Title: Candida albicans HSP60 Heat shock protein 60, mitochondrial

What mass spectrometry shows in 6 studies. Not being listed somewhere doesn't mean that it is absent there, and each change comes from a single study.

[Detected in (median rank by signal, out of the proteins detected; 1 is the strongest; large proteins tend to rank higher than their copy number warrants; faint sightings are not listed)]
  cultured cells  rank 63 of 3600 (3 studies, 45 to 67)
  bone marrow-derived macrophages (Mus musculus with Candida albicans)  rank 160 of 9300 (1 study)

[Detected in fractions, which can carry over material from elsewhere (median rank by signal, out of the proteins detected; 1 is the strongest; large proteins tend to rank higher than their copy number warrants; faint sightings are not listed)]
  cultured cells, mitochondria  rank 10 of 2000 (1 study)
  biofilm, extracellular vesicles  rank 60 of 400 (1 study)

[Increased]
  YNB-NAG vs YNB minimal medium, in Candida albicans SC5314 cells: 2x (n=4)